PTMA – Uncharacterized protein in Gallus gallus

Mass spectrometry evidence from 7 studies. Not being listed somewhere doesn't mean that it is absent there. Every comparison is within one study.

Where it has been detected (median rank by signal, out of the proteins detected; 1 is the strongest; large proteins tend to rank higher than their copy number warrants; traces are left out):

brain | no. 120 of 6300 (1 study)
embryonic fibroblasts | no. 160 of 2300 (1 study)
skeletal muscle | no. 220 of 1000 (1 study)
liver | no. 510 of 3300 (2 studies, 510 to 520)
chondrogenic micromass culture | no. 840 of 5900 (1 study)
midbrain | no. 1200 of 5800 (1 study)
DT40 cells | no. 2100 of 4100 (1 study)

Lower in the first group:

day 15 vs day 1 of chondrogenic culture [chondrogenic micromass cultures from chicken embryonic limb bud chondroprogenitor cells]: 2.9x (n=3)
day 6 vs day 1 of chondrogenic culture [chondrogenic micromass cultures from chicken embryonic limb bud chondroprogenitor cells]: 2.7x (n=3)